Tripartite motif containing 26 (TRIM26), Equus caballus

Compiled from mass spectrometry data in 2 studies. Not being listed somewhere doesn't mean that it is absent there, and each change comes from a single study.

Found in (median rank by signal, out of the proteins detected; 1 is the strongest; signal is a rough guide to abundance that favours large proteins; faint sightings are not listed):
  left atrium [no. 1000 of 2800 (2 studies, 190 to 1800)]
  left ventricle [no. 1600 of 2700 (1 study)]
  right atrium [no. 1700 of 3000 (1 study)]